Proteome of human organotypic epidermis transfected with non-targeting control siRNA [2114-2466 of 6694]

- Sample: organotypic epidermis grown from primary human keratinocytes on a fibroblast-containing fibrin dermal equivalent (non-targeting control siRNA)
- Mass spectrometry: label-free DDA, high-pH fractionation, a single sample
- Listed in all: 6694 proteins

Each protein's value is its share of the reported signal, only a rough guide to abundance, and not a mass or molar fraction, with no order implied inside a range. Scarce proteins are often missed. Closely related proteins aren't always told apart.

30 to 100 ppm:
- A0A088ANZ7
- ABHD10, Palmitoyl-protein thioesterase ABHD10, mitochondrial
- ABHD12, Lysophosphatidylserine lipase ABHD12
- ABR, Active breakpoint cluster region-related protein
- ACAP2, Arf-GAP with coiled-coil, ANK repeat and PH domain-containing protein 2
- ACIN1, Apoptotic chromatin condensation inducer in the nucleus
- ACP1, Low molecular weight phosphotyrosine protein phosphatase
- ADI1, Acireductone dioxygenase
- ADPGK, ADP-dependent glucokinase
- ADRM1, Proteasomal ubiquitin receptor ADRM1
- AGA, N(4)-(beta-N-acetylglucosaminyl)-L-asparaginase
- AGFG1, Arf-GAP domain and FG repeat-containing protein 1
- AGRN, Agrin
- ALG1, Chitobiosyldiphosphodolichol beta-mannosyltransferase
- ALG11, GDP-Man:Man(3)GlcNAc(2)-PP-Dol alpha-1,2-mannosyltransferase
- ALG2, Alpha-1,3/1,6-mannosyltransferase ALG2
- ANKRD22, Ankyrin repeat domain-containing protein 22
- ANKRD35, Ankyrin repeat domain-containing protein 35
- ANXA8L1, Annexin A8-like protein 1
- AP1G2, AP-1 complex subunit gamma-like 2
- AQR, RNA helicase aquarius
- ARFGAP2, ADP-ribosylation factor GTPase-activating protein 2
- ARHGEF5, Rho guanine nucleotide exchange factor 5
- ARL6IP1, ADP-ribosylation factor-like protein 6-interacting protein 1
- ARMH3, Armadillo-like helical domain-containing protein 3
- ATAD3B, ATPase family AAA domain-containing protein 3B
- ATG9B, Autophagy-related protein 9B
- ATL1, Atlastin-1
- ATP11B, Phospholipid-transporting ATPase IF
- ATP6AP2, Renin receptor
- ATP6V0D2, V-type proton ATPase subunit d 2
- ATP6V1C2, V-type proton ATPase subunit C 2
- ATP7A, Copper-transporting ATPase 1
- BAG5, BAG family molecular chaperone regulator 5
- BAIAP2L1, BAR/IMD domain-containing adapter protein 2-like 1
- BCKDHB, 2-oxoisovalerate dehydrogenase subunit beta, mitochondrial
- BCKDK, Branched-chain alpha-ketoacid dehydrogenase kinase
- BCS1L, Mitochondrial chaperone BCS1
- BMS1, Ribosome biogenesis protein BMS1 homolog
- BOP1, Ribosome biogenesis protein BOP1
- BRK1, Protein BRICK1
- BSG, Basigin
- CASZ1, Zinc finger protein castor homolog 1
- Cbx5, Chromobox protein homolog 5
- CD36, Platelet glycoprotein 4
- CDC37, Hsp90 co-chaperone Cdc37
- CDCP1, CUB domain-containing protein 1
- CDK5RAP3, CDK5 regulatory subunit-associated protein 3
- CDS1, Phosphatidate cytidylyltransferase 1
- CDSN, Corneodesmosin
- CERT1, Ceramide transfer protein
- CHERP, Calcium homeostasis endoplasmic reticulum protein
- CHMP5, Charged multivesicular body protein 5
- CIAO2B, Cytosolic iron-sulfur assembly component 2B
- CNOT11, CCR4-NOT transcription complex subunit 11
- COG2, Conserved oligomeric Golgi complex subunit 2
- COG3, Conserved oligomeric Golgi complex subunit 3
- COMMD3, COMM domain-containing protein 3
- COX1, Cytochrome c oxidase subunit 1
- CPSF1, Cleavage and polyadenylation specificity factor subunit 1
- CROT, Peroxisomal carnitine O-octanoyltransferase
- Ctbp2, C-terminal-binding protein 2
- CYRIA, CYFIP-related Rac1 interactor A
- DAD1, Dolichyl-diphosphooligosaccharide--protein glycosyltransferase subunit DAD1
- DAG1, Dystroglycan 1
- DAGLB, Diacylglycerol lipase-beta
- DCTN4, Dynactin subunit 4
- DCUN1D1, DCN1-like protein 1
- DCXR, L-xylulose reductase
- DDR1, Epithelial discoidin domain-containing receptor 1
- DDX19A, ATP-dependent RNA helicase DDX19A
- DEGS1, Sphingolipid delta(4)-desaturase DES1
- DHX30, ATP-dependent RNA helicase DHX30
- DIP2A, Disco-interacting protein 2 homolog A
- DLGAP4, Disks large-associated protein 4
- DNAJB2, DnaJ homolog subfamily B member 2
- DNPH1, 5-hydroxymethyl-dUMP N-hydrolase
- DPM1, Dolichol-phosphate mannosyltransferase subunit 1
- DPY30, Protein dpy-30 homolog
- DRG1, Developmentally-regulated GTP-binding protein 1
- DTYMK, Thymidylate kinase
- ECI1, Enoyl-CoA delta isomerase 1, mitochondrial
- ECI2, Enoyl-CoA delta isomerase 2
- EIF1AX, Eukaryotic translation initiation factor 1A, X-chromosomal
- EIF2B3, Translation initiation factor eIF2B subunit gamma
- EIF3J, Eukaryotic translation initiation factor 3 subunit J
- ELP1, Elongator complex protein 1
- EMC7, Endoplasmic reticulum membrane protein complex subunit 7
- EPHA1, Ephrin type-A receptor 1
- EPHA2, Ephrin type-A receptor 2
- EPHB3, Ephrin type-B receptor 3
- F8W031, DUF3456 domain-containing protein
- FAH, Fumarylacetoacetase
- FAM83G, Protein FAM83G
- FBLL1, RNA 2'-O-methyltransferase FBLL1
- FBXL18, F-box/LRR-repeat protein 18
- FCHSD1, F-BAR and double SH3 domains protein 1
- FHIP2A, FHF complex subunit HOOK interacting protein 2A
- FHIP2B, FHF complex subunit HOOK-interacting protein 2B
- FN3KRP, Ketosamine-3-kinase
- FRMD8, FERM domain-containing protein 8
- FUBP1, Far upstream element-binding protein 1
- FYCO1, FYVE and coiled-coil domain-containing protein 1
- GAMT, Guanidinoacetate N-methyltransferase
- GATD1, Glutamine amidotransferase-like class 1 domain-containing protein 1
- GEMIN4, Gem (Nuclear organelle) associated protein 4
- GMDS, GDP-mannose 4,6 dehydratase
- GNA13, Guanine nucleotide-binding protein subunit alpha-13
- GNAQ, Guanine nucleotide-binding protein G(q) subunit alpha
- GNPAT, Dihydroxyacetone phosphate acyltransferase
- GNPDA2, Glucosamine-6-phosphate deaminase 2
- GOLGA4, Golgin subfamily A member 4
- GOLT1B, Vesicle transport protein GOT1B
- Grb2, Growth factor receptor-bound protein 2
- GRHL2, Grainyhead-like protein 2 homolog
- GRWD1, Glutamate-rich WD repeat-containing protein 1
- GSDME, Gasdermin-E
- GSK3B, Glycogen synthase kinase-3 beta
- HBS1L, HBS1-like protein
- HCCS, Holocytochrome c-type synthase
- HDHD2, Haloacid dehalogenase-like hydrolase domain-containing protein 2
- HECTD3, E3 ubiquitin-protein ligase HECTD3
- HEXA, Beta-hexosaminidase subunit alpha
- HINT3, Adenosine 5'-monophosphoramidase HINT3
- HMFT1766, Leucine-rich alpha-2-glycoprotein
- HOMER3, Homer protein homolog 3
- IDS, Iduronate 2-sulfatase
- IGBP1, Immunoglobulin-binding protein 1
- IGSF3, Immunoglobulin superfamily member 3
- IKBKB, Inhibitor of nuclear factor kappa-B kinase subunit beta
- IMPA1, Inositol monophosphatase 1
- INTS7, Integrator complex subunit 7
- IPO11, Importin-11
- ITPRIP, Inositol 1,4,5-trisphosphate receptor-interacting protein
- ITSN2, Intersectin-2
- JAGN1, Protein jagunal homolog 1
- KCMF1, E3 ubiquitin-protein ligase KCMF1
- KDSR, 3-ketodihydrosphingosine reductase
- KIAA1217, Sickle tail protein homolog
- KIF1B, Kinesin-like protein KIF1B
- LIPA, Lysosomal acid lipase/cholesteryl ester hydrolase
- LLGL1, Lethal(2) giant larvae protein homolog 1
- LMF2, Lipase maturation factor 2
- LRP1, Prolow-density lipoprotein receptor-related protein 1
- LRRC40, Leucine-rich repeat-containing protein 40
- LZIC, Protein LZIC
- macf1a
- MAL2, Protein MAL2
- MALT1, Mucosa-associated lymphoid tissue lymphoma translocation protein 1
- MAPKAPK3, MAP kinase-activated protein kinase 3
- MAPRE3, Microtubule-associated protein RP/EB family member 3
- MFSD10, Major facilitator superfamily domain-containing protein 10
- MGAT1, Alpha-1,3-mannosyl-glycoprotein 2-beta-N-acetylglucosaminyltransferase
- MIPEP, Mitochondrial intermediate peptidase
- MMP1, Interstitial collagenase
- MOB1A/MOB1B, MOB kinase activator 1A
- MRC2, C-type mannose receptor 2
- MRE11, Double-strand break repair protein MRE11
- MRPL38, Large ribosomal subunit protein mL38
- MRPL44, Large ribosomal subunit protein mL44
- MRPS18A, Large ribosomal subunit protein mL66
- MRPS23, Small ribosomal subunit protein mS23
- MRPS30, Large ribosomal subunit protein mL65
- MRPS35, Small ribosomal subunit protein mS35
- MRPS7, Small ribosomal subunit protein uS7m
- MTMR6, Phosphatidylinositol-3,5-bisphosphate 3-phosphatase MTMR6
- MTREX, Exosome RNA helicase MTR4
- MYADM, Myeloid-associated differentiation marker
- NAA10, N-alpha-acetyltransferase 10
- NAA50, N-alpha-acetyltransferase 50
- NADSYN1, Glutamine-dependent NAD(+) synthetase
- NASP, Nuclear autoantigenic sperm protein
- NCDN, Neurochondrin
- ND1, NADH-ubiquinone oxidoreductase chain 1
- NDRG4, Protein NDRG4
- NDUFA1, NADH dehydrogenase [ubiquinone] 1 alpha subcomplex subunit 1
- NDUFA11, NADH dehydrogenase [ubiquinone] 1 alpha subcomplex subunit 11
- NDUFB1, NADH dehydrogenase [ubiquinone] 1 beta subcomplex subunit 1
- NDUFS5, NADH dehydrogenase [ubiquinone] iron-sulfur protein 5
- NDUFS8, NADH dehydrogenase [ubiquinone] iron-sulfur protein 8, mitochondrial
- NEK7, Serine/threonine-protein kinase Nek7
- NELFB, Negative elongation factor B
- NELFCD, Negative elongation factor C/D
- NEMF, Ribosome quality control complex subunit NEMF
- NES, Nestin
- NHLRC2, NHL repeat-containing protein 2
- NIT1, Deaminated glutathione amidase
- NOL3, Nucleolar protein 3
- NPM3, Nucleoplasmin-3
- NUCB2, Nucleobindin-2
- NUDCD1, NudC domain-containing protein 1
- NUDT2, Bis(5'-nucleosyl)-tetraphosphatase [asymmetrical]
- NUP153, Nuclear pore complex protein Nup153
- NUP37, Nucleoporin Nup37
- NUP50, Nuclear pore complex protein Nup50
- NUP54, Nucleoporin p54
- NUP58, Nucleoporin p58/p45
- OAS2, 2'-5'-oligoadenylate synthase 2
- OSBPL1A, Oxysterol-binding protein-related protein 1
- P4HA1, Prolyl 4-hydroxylase subunit alpha-1
- PAFAH2, Platelet-activating factor acetylhydrolase 2, cytoplasmic
- PARD3, Partitioning defective 3 homolog
- PARP1, Poly [ADP-ribose] polymerase 1
- PBDC1, Protein PBDC1
- PCNA, Proliferating cell nuclear antigen
- PDCD5, Programmed cell death protein 5
- PDPK1, 3-phosphoinositide-dependent protein kinase 1
- PDPR, Pyruvate dehydrogenase phosphatase regulatory subunit, mitochondrial
- PFN2, Profilin-2
- PGAM5, Serine/threonine-protein phosphatase PGAM5, mitochondrial
- PGM2L1, Glucose 1,6-bisphosphate synthase
- PGP, Glycerol-3-phosphate phosphatase
- PIP4P1, Type 1 phosphatidylinositol 4,5-bisphosphate 4-phosphatase
- PLXNB1, Plexin-B1
- PNPO, Pyridoxine-5'-phosphate oxidase
- POLDIP2, Polymerase delta-interacting protein 2
- POP1, Ribonucleases P/MRP protein subunit POP1
- PPFIBP2, Liprin-beta-2
- PREB, Guanine nucleotide-exchange factor SEC12
- PRKAG1, 5'-AMP-activated protein kinase subunit gamma-1
- PRKD2, Serine/threonine-protein kinase D2
- PRP4K, Serine/threonine-protein kinase PRP4 homolog
- PRPF4, U4/U6 small nuclear ribonucleoprotein Prp4
- PRPF6, Pre-mRNA-processing factor 6
- PRPSAP2, Phosphoribosyl pyrophosphate synthase-associated protein 2
- PSMF1, Proteasome inhibitor PI31 subunit
- PSMG1, Proteasome assembly chaperone 1
- PUDP, Pseudouridine-5'-phosphatase
- Pura, Transcriptional activator protein Pur-alpha
- PWP2, Periodic tryptophan protein 2 homolog
- QDPR, Dihydropteridine reductase
- QPCT, Glutaminyl-peptide cyclotransferase
- RAB11FIP5, Rab11 family-interacting protein 5
- RAB22A, Ras-related protein Rab-22A
- RAB3D, Ras-related protein Rab-3D
- RAB5C, Ras-related protein Rab-5C
- RAB9A, Ras-related protein Rab-9A
- RABGAP1, Rab GTPase-activating protein 1
- RAD23B, UV excision repair protein RAD23 homolog B
- RAP2C, Ras-related protein Rap-2c
- REL, Proto-oncogene c-Rel
- RHEB, GTP-binding protein Rheb
- RIGI, Antiviral innate immune response receptor RIG-I
- RNASET2, Ribonuclease T2
- RNPS1, RNA-binding protein with serine-rich domain 1
- ROCK1, Rho-associated protein kinase 1
- RPA2, Replication protein A 32 kDa subunit
- RPS20, Small ribosomal subunit protein uS10
- RPS6KA1, Ribosomal protein S6 kinase alpha-1
- RTKN, Rhotekin
- SCYL1, N-terminal kinase-like protein
- SDCBP, Syntenin-1
- SEH1L, Nucleoporin SEH1
- SERPINE2, Glia-derived nexin
- SGSH, N-sulphoglucosamine sulphohydrolase
- SH3GL1, Endophilin-A2
- SHPK, Sedoheptulokinase
- SLC12A6, Solute carrier family 12 member 6
- SLC25A4, ADP/ATP translocase 1
- SLMAP, Sarcolemmal membrane-associated protein
- SMARCD2, SWI/SNF-related matrix-associated actin-dependent regulator of chromatin subfamily D member 2
- SNAPIN, SNARE-associated protein Snapin
- SNX3, Sorting nexin-3
- SNX5, Sorting nexin-5
- SON, Protein SON
- SPINT1, Kunitz-type protease inhibitor 1
- SRSF11, Serine/arginine-rich splicing factor 11
- SSR1, Translocon-associated protein subunit alpha
- SSRP1, FACT complex subunit SSRP1
- STARD5, StAR-related lipid transfer protein 5
- STK38L, Serine/threonine-protein kinase 38-like
- STMN1, Stathmin
- STRN4, Striatin-4
- STX18, Syntaxin-18
- STX3, Syntaxin-3
- STX5, Syntaxin-5
- SUB1, Activated RNA polymerase II transcriptional coactivator p15
- SUMF2, Inactive C-alpha-formylglycine-generating enzyme 2
- SWAP70, Switch-associated protein 70
- SYK, Tyrosine-protein kinase SYK
- SYMPK, Symplekin
- SYPL1, Synaptophysin-like protein 1
- TBC1D2, TBC1 domain family member 2A
- TBCD, Tubulin-specific chaperone D
- TCERG1, Transcription elongation regulator 1
- THADA, tRNA (32-2'-O)-methyltransferase regulator THADA
- THBD, Thrombomodulin
- THUMPD1, THUMP domain-containing protein 1
- TIMM50, Mitochondrial import inner membrane translocase subunit TIM50
- TMBIM1, Protein lifeguard 3
- TMEM11, Transmembrane protein 11, mitochondrial
- TMEM205, Transmembrane protein 205
- TMEM256, Transmembrane protein 256
- TMEM87A, Transmembrane protein 87A
- TMX2, Thioredoxin-related transmembrane protein 2
- TNFAIP8, Tumor necrosis factor alpha-induced protein 8
- TOR1B, Torsin-1B
- TPD52L1, Tumor protein D53
- TPM1, Tropomyosin alpha-1 chain
- TRADD, Tumor necrosis factor receptor type 1-associated DEATH domain protein
- TRAPPC10, Trafficking protein particle complex subunit 10
- TRAPPC11, Trafficking protein particle complex subunit 11
- TRAPPC8, Trafficking protein particle complex subunit 8
- TRIM23, E3 ubiquitin-protein ligase TRIM23
- TRIP10, Cdc42-interacting protein 4
- TRMT112, Multifunctional methyltransferase subunit TRM112-like protein
- TRPM4, Transient receptor potential cation channel subfamily M member 4
- TSFM, Elongation factor Ts, mitochondrial
- TSNAX, Translin-associated protein X
- TTC9C, Tetratricopeptide repeat protein 9C
- TXNDC12, Thioredoxin domain-containing protein 12
- TXNIP, Thioredoxin-interacting protein
- UBASH3B, Ubiquitin-associated and SH3 domain-containing protein B
- UBL3, Ubiquitin-like protein 3
- UBR5, E3 ubiquitin-protein ligase UBR5
- UBXN4, UBX domain-containing protein 4
- UCHL5, Ubiquitin carboxyl-terminal hydrolase isozyme L5
- UQCRH/UQCRHL, Cytochrome b-c1 complex subunit 6, mitochondrial
- USP10, Ubiquitin carboxyl-terminal hydrolase 10
- USP4, Ubiquitin carboxyl-terminal hydrolase 4
- USP47, Ubiquitin carboxyl-terminal hydrolase 47
- VPS13A, Intermembrane lipid transfer protein VPS13A
- VPS35L, VPS35 endosomal protein-sorting factor-like
- VPS52, Vacuolar protein sorting-associated protein 52 homolog
- VWA8, von Willebrand factor A domain-containing protein 8
- WASHC2C, WASH complex subunit 2C
- WDFY1, WD repeat and FYVE domain-containing protein 1
- WDR43, WD repeat-containing protein 43
- WDR7, WD repeat-containing protein 7
- WDR82, WD repeat-containing protein 82
- WIPI2, WD repeat domain phosphoinositide-interacting protein 2
- XPO4, Exportin-4
- XPO5, Exportin-5
- XRN1, 5'-3' exoribonuclease 1
- YES1, Tyrosine-protein kinase Yes
- ZC3HAV1, Zinc finger CCCH-type antiviral protein 1
- ZNF326, DBIRD complex subunit ZNF326

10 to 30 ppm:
- ABHD16A, Phosphatidylserine lipase ABHD16A
- ARHGAP5, Rho GTPase-activating protein 5
- BCKDHA, 2-oxoisovalerate dehydrogenase subunit alpha, mitochondrial
- COG4, Conserved oligomeric Golgi complex subunit 4
- DHRS7B, Dehydrogenase/reductase SDR family member 7B
- GLYR1, Cytokine-like nuclear factor N-PAC
- GPX1, Glutathione peroxidase 1
- GSTM3, Glutathione S-transferase Mu 3
- MYCBP, c-Myc-binding protein
- NDUFB10, NADH dehydrogenase [ubiquinone] 1 beta subcomplex subunit 10
- NECAP2, Adaptin ear-binding coat-associated protein 2
- PDS5B, Sister chromatid cohesion protein PDS5 homolog B
- PPIH, Peptidyl-prolyl cis-trans isomerase H
- SLFN5, Schlafen family member 5
- SPATS2L, SPATS2-like protein
- UTRN, Utrophin